Arabidopsis thaliana At1g71950 (SPI-1)

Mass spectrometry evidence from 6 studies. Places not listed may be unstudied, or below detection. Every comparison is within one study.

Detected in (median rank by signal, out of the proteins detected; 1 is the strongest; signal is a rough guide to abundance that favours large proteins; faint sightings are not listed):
seed; #790 of 7800 (1 study)
seedling; #2400 of 3800 (3 studies, 1200 to 2800)

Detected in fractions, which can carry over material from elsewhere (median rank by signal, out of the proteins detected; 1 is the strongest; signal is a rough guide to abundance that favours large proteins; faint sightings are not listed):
seed, monosomes; #520 of 6300 (1 study)
seed, polysomes; #570 of 5300 (1 study)
leaf apoplast, apoplastic fluid (Arabidopsis thaliana with Albugo laibachii); #440 of 2000 (1 study)
leaf apoplast, apoplastic fluid; #480 of 1800 (1 study)
leaf apoplast, apoplastic fluid (Arabidopsis thaliana with Albugo candida); #570 of 2000 (1 study)